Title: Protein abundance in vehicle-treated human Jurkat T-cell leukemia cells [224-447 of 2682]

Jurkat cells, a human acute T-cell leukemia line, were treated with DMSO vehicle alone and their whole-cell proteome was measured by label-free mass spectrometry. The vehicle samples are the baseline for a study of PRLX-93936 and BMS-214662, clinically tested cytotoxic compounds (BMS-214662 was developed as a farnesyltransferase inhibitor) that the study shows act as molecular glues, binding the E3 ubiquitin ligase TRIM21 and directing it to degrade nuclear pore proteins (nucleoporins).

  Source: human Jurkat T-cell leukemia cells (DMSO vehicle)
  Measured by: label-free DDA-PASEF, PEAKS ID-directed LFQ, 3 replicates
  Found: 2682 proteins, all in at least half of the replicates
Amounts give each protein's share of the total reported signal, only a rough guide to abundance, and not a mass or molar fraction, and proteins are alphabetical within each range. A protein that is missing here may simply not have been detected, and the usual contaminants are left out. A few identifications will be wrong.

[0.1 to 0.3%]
EIF5A2; FARSA; UBA1.

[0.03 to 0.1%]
AARS1; ABCE1; ABRACL; ACADM; ACIN1; ACOT7; ACTR3; ADAR; ADH5; AHCY; AHSA1; ANP32A; APEX1; APRT; ARHGDIA; ARPC1B; ARPC4; ARPC5; ATP5MG; BCLAF1; BOLA2; BTF3.
CAND1; CAPRIN1; CDC5L; CDK6; CHORDC1; CLTC; CNBP; CNN2; COTL1; CSDE1; CTPS1; DDX1; DDX21; DDX39B; DDX3X; DDX6; DIAPH1; DNAJA1; DNAJC8; DNM2; DPYSL2; DSTN.
ECH1; EDF1; EFHD2; EFTUD2; EIF2S3; EIF2S3B; EIF3A; EIF3B; EIF3C; EIF3CL; EIF3H; EIF3I; EIF3M; EIF4G1; EIF5; EIF5AL1; EIF5B; ENO3; ENY2; ESD; ETF1; EWSR1.
FARSB; FBL; FEN1; FKBP1B; FKBP3; FLNB; G3BP1; GLOD4; GLRX3; GMPS; GNB1; GRPEL1; GSR; GSTO1; H1-10; H1-2; H1-3; H1-4; HADHA; HNRNPA0; HNRNPC; HNRNPR.
HP1BP3; HSD17B4; HSP90AB4P; HSPA1A; HYOU1; IQGAP1; KARS1; KHDRBS1; KIF5B; KPNB1; KTN1; LARS1; LMNB2; LRPPRC; LRRC59; LUC7L2; MAP1A; MAP4; MAPRE1; MCM2; MCM3; MCM4.
MDH1; MTHFD1L; MTPN; MYL12B; NACA; NASP; NFS1; NHERF1; NIT2; NME2P1; NOP58; NUDC; NUDT5; PDCD5; PDCD6IP; PDIA4; PDS5A; PFDN1; PFDN2; PFKP; PGAM2; PHGDH.
POLR2H; PPA1; PPP1CA; PPP1CB; PPP1CC; PPP2R1A; PRDX2; PRPF19; PRPS1; PRRC2C; PSIP1; PSMA7; PSMB1; PSMC1; PSMC3; PSMC4; PSMC5; PSMD12; PSMD7; PSME1; PSME2; PSME3.
RANGAP1; RBBP4; RBMX; RBMXL2; RCC2; RFC4; RPL10; RPL15; RPL23; RPL36A; RPL37AP8; RPLP0P6; RPN1; RPS10; RPS15A; RPS23; RPS26; RPS4Y2; RPS5; RTCB; SARNP; SEPTIN7.
SEPTIN9; SET; SETSIP; SF3A3; SF3B1; SF3B2; SH3BGRL3; SHMT2; SLC25A5; SMC2; SMC3; SMC4; SNRNP200; SNRNP70; SNRPA1; SNRPD3; SNRPN; SNU13; SPTAN1; SPTBN1; SRP9; SRSF1.
ST13P4; STRAP; SUB1; SUPT16H; SYNCRIP; TALDO1; TCEA1; TOMM40; TOP1; TOP2A; TPD52; TPM3; TPR; TUFM; TXN; TXNRD1; U2AF2; UBE2I; UFC1; UMPS; UPF1; VDAC1.
YWHAG.